Title: Bos taurus DDX4, Probable ATP-dependent RNA helicase DDX4 [Q5W5U4]

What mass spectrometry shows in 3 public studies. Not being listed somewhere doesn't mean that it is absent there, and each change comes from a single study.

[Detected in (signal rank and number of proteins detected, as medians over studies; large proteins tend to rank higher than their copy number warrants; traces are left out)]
* cumulus cells	no. 470 of 2100 (1 study)
* testis	no. 2500 of 4400 (1 study)

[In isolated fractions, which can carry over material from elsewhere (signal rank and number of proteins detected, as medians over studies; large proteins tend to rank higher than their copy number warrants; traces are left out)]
* uterine fluid, extracellular vesicles	no. 250 of 1200 (1 study)